## Pseudomonas putida Lipoprotein (PP_0576) [Q88QB8]

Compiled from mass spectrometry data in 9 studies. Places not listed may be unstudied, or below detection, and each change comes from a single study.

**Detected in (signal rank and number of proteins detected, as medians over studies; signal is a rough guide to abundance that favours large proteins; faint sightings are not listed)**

* cultured cells [#1100 of 2000 (7 studies, 520 to 1400)]

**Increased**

* engineered Pseudomonas putida KT2440 strain 2162 cells; fleQ deletion vs parent strain: 2.5-fold (n=4)
* Pseudomonas putida KT2440 wild-type strain cultures; acetate vs glucose as carbon source: 2.5-fold (n=3)
* Pseudomonas putida KT2440 engineered strain 2595; 48 h vs 8 h in deepwell plates: 1.6-fold (n=3)
* Pseudomonas putida KT2440 CRISPRi strains engineered for isoprenol production; CRISPRi PP_0812+PP_0813+PP_0814 vs control strain: 1.9-fold (n=3)

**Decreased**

* Pseudomonas putida KT2440 CRISPRi strains engineered for isoprenol production; CRISPRi PP_0368+PP_0528+PP_0812 vs control strain: 1.7-fold (n=3)
* Pseudomonas putida KT2440 CRISPRi strains engineered for isoprenol production; CRISPRi PP_0751+PP_2136 vs control strain: 2.2-fold (n=3)
* Pseudomonas putida KT2440 CRISPRi strains engineered for isoprenol production; CRISPRi PP_0812+PP_2136 vs control strain: 2.3-fold (n=3)